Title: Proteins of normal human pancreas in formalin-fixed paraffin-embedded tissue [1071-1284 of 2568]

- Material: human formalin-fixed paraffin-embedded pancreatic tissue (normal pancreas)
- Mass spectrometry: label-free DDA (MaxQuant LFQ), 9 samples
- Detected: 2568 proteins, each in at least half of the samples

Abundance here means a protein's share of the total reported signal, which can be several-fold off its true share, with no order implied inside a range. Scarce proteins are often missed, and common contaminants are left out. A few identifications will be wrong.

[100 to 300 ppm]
- ACOT9 [Q9Y305]
- AGL [P35573]
- AHSG [P02765]
- ALDH5A1 [X5D8T4]
- ALYREF [Q86V81]
- ARFGAP3 [H0Y6A0]
- ASL [P04424]
- ASS1 [P00966]
- ATP5ME [P56385]
- BANF1 [O75531]
- BUB3 [O43684]
- CAPG [P40121]
- CCAR2 [Q8N163]
- CFH [P08603]
- CIRBP [Q14011]
- CKB [P12277]
- CLIC4 [Q9Y696]
- CLTB [P09497]
- CNN3 [Q15417]
- CNP [P09543]
- COX6B1 [P14854]
- CRELD2 [Q6UXH1]
- CRIP2 [P52943]
- CRYL1 [Q9Y2S2]
- CSNK2A1 [P68400]
- CTSB [P07858]
- DDX6 [P26196]
- ECHDC3 [Q96DC8]
- EIF3K [Q9UBQ5]
- EIF4B [P23588]
- FDXR [P22570]
- GIPC2 [Q8TF65]
- GPS1 [Q13098]
- hCG_1639753 [D6W5J8]
- HDHD5 [Q9BXW7]
- HINT2 [Q9BX68]
- ILVBL [A1L0T0]
- KRAS [P01116]
- LAMP1 [P11279]
- LIMA1 [Q9UHB6]
- LPP [Q93052]
- MPI [P34949]
- MTAP [Q13126]
- MYH11 [P35749]
- NDUFA6 [P56556]
- NDUFA8 [P51970]
- NIPSNAP1 [Q9BPW8]
- NIT2 [Q9NQR4]
- OPA1 [O60313]
- PAFAH1B1 [P43034]
- PITRM1 [Q5JRX3]
- PNPO [Q9NVS9]
- PPT1 [P50897]
- PSMC3 [P17980]
- PSMD12 [O00232]
- PSMD14 [O00487]
- RDX [P35241]
- RGN [Q15493]
- RPS29 [P62273]
- RTN3 [O95197]
- SAMM50 [Q9Y512]
- SCCPDH [Q8NBX0]
- SF3A1 [Q15459]
- SH3BGRL [O75368]
- SLC25A4 [P12235]
- SNRPB [P14678]
- SNRPD2 [P62316]
- SRSF5 [Q13243]
- STOM [P27105]
- TAF15 [Q92804]
- TMED3 [Q9Y3Q3]
- TNPO1 [Q92973]
- TXNL1 [O43396]
- UBQLN1 [Q9UMX0]
- UBR4 [Q5T4S7]
- UCHL3 [P15374]
- UFSP2 [Q9NUQ7]
- USP7 [Q93009]
- VAPB [O95292]
- VIL1 [P09327]

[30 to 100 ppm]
- A1BG [P04217]
- ABHD11 [Q8NFV4]
- ACP1 [P24666]
- AFG3L2 [Q9Y4W6]
- AHSA1 [O95433]
- ALDH16A1 [Q8IZ83]
- AP1M2 [Q9Y6Q5]
- APEH [P13798]
- API5 [Q9BZZ5]
- APPL1 [Q9UKG1]
- ARL6IP5 [O75915]
- ATAD3A/ATAD3B [Q9NVI7]
- B4DLN1 (Mitochondrial dicarboxylate carrier)
- CASK [O14936]
- CFB [P00751]
- CISD1 [Q9NZ45]
- CLIP2 [Q9UDT6]
- COL15A1 [P39059]
- COPS2 [P61201]
- COQ8A [Q8NI60]
- CORO1A [P31146]
- COX7A2 [P14406]
- CP [P00450]
- CPE [P16870]
- CPT1A [P50416]
- CTRB1 [P17538]
- DBNL [Q9UJU6]
- DDAH2 [O95865]
- DNM2 [P50570]
- DYNC1LI2 [O43237]
- EDF1 [O60869]
- EEF1E1 [O43324]
- EIF1 [P41567]
- EIF4E [P06730]
- EIF4G2 [P78344]
- EIF6 [P56537]
- ELAVL1 [Q15717]
- EMD [P50402]
- ERAP1 [Q9NZ08]
- ERGIC1 [Q969X5]
- ERLEC1 [Q96DZ1]
- EWSR1 [Q01844]
- F13A1 [P00488]
- FUS [P35637]
- G3BP1 [Q13283]
- GALK1 [P51570]
- GALNT2 [Q10471]
- GCAT [O75600]
- GCDH [Q92947]
- GGT5 [P36269]
- GNA11 [P29992]
- GNB2 [P62879]
- GNPNAT1 [Q96EK6]
- GPD1L [Q8N335]
- GSTM2 [P28161]
- GYG1 [P46976]
- H1-10 [Q92522]
- HBS1L [Q9Y450]
- HDDC3 [Q8N4P3]
- HEXB [P07686]
- HNRNPAB [Q99729]
- HNRNPDL [O14979]
- HNRNPH2 [P55795]
- HSD17B8 [Q92506]
- IDH3B [O43837]
- ISOC1 [Q96CN7]
- LETM1 [O95202]
- LRP1 [Q07954]
- MACROD1 [Q9BQ69]
- MAP2K2 [P36507]
- MAT2B [Q9NZL9]
- MIA2 [Q96PC5]
- MTARC2 [Q969Z3]
- MYL12A/MYL12B [P19105]
- NDUFA13 [Q9P0J0]
- NDUFB4 [O95168]
- NDUFB9 [Q9Y6M9]
- NDUFS6 [O75380]
- NDUFV2 [P19404]
- NHERF1 [O14745]
- NME3 [Q13232]
- NMT1 [P30419]
- NOP58 [Q9Y2X3]
- ODR4 [Q5SWX8]
- ORM1 [P02763]
- PAPSS1 [O43252]
- PDCD6 [O75340]
- PDIA5 [Q14554]
- PICALM [Q13492]
- PLG [P00747]
- PPP2CA [P67775]
- PREP [P48147]
- PRKACB [P22694]
- PRKAR1A [P10644]
- PRKRA [O75569]
- PRMT1 [Q99873]
- PRMT5 [O14744]
- PRRC1 [Q96M27]
- PSMD7 [P51665]
- PSMD8 [P48556]
- PTER [Q96BW5]
- PTPA [Q15257]
- RAB21 [Q9UL25]
- RANBP1 [P43487]
- RBM3 [P98179]
- RCN1 [Q15293]
- RO60 [P10155]
- S100A11 [P31949]
- SAR1A [Q9NR31]
- SARNP [P82979]
- SCP2 [P22307]
- SEC11A [P67812]
- SEC23IP [Q9Y6Y8]
- SEPTIN9 [Q9UHD8]
- SERPING1 [P05155]
- SH3BGRL3 [Q9H299]
- SLC25A24 [Q6NUK1]
- SLC39A14 [Q15043]
- SLIRP [Q9GZT3]
- SNRPD3 [P62318]
- SNU13 [P55769]
- SRRM2 [Q9UQ35]
- SSBP1 [Q04837]
- SYNE1 [Q8NF91]
- TM9SF4 [Q92544]
- TMEM43 [Q9BTV4]
- TMX1 [Q9H3N1]
- TOLLIP [Q9H0E2]
- TRA2B [P62995]
- TSNAX [Q99598]
- TSTD1 [Q8NFU3]
- TTC38 [Q5R3I4]
- TXNRD1 [Q16881]
- VPS26A [O75436]